Rattus norvegicus Ube2r2, Ubiquitin-conjugating enzyme E2R 2

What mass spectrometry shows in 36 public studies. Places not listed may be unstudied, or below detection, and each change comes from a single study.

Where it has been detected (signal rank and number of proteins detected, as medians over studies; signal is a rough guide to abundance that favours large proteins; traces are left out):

* spinal cord; rank 1500 of 6700 (2 studies, 1100 to 1900)
* heart primordium; rank 2000 of 7200 (1 study)
* primitive heart tube; rank 2100 of 7100 (1 study)
* PC12 cells; rank 1600 of 3900 (1 study)
* cultured neuronal cells; rank 2300 of 6300 (1 study)
* heart; rank 2100 of 4600 (5 studies, 1800 to 3700)
* cardiomyocytes; rank 2200 of 4700 (2 studies, 1500 to 3000)
* cerebellar white matter; rank 2300 of 4900 (1 study)
* ovary; rank 1700 of 2400 (1 study)
* hippocampus; rank 2800 of 6400 (4 studies, 2000 to 3500)
* heart left ventricle; rank 2000 of 3300 (4 studies, 1900 to 2200)
* liver; rank 2400 of 4600 (3 studies, 1800 to 3200)
* cerebellum molecular layer; rank 2600 of 5100 (1 study)
* NR8383 cells; rank 2800 of 6000 (1 study)
* INS-1E cells; rank 3800 of 10000 (1 study)
* astrocytes; rank 2300 of 3700 (1 study)
* INS-1 cells; rank 2700 of 5000 (1 study)
* left ventricle; rank 2800 of 5400 (1 study)
* kidney; rank 3400 of 7600 (2 studies, 2800 to 4000)
* frontal cortex; rank 3100 of 5800 (2 studies, 2900 to 3300)
* right atrium; rank 3200 of 5700 (1 study)
* submandibular gland; rank 2900 of 4700 (1 study)
* right ventricle; rank 3100 of 5300 (1 study)
* left atrium; rank 3300 of 5600 (1 study)
* cortical neurons; rank 3100 of 4700 (1 study)
* trigeminal ganglion; rank 3100 of 4800 (1 study)
* bone marrow mesenchymal stromal cells; rank 4000 of 7300 (1 study)

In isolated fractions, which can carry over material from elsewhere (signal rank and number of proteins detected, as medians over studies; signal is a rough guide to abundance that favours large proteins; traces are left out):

* INS-1E cells, cytoplasm; rank 1500 of 6800 (1 study)

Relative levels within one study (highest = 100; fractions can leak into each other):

* fractions of INS-1E cells: cytoplasm 100, whole 26, nucleus 2, membranes 1

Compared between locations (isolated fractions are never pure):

* cytoplasm vs total lysate, in Rattus norvegicus INS-1E cells: 3-fold higher (n=3)
* membrane fraction vs total lysate, in Rattus norvegicus INS-1E cells: 32-fold lower (n=3)
* nucleus vs total lysate, in Rattus norvegicus INS-1E cells: 12-fold lower (n=3)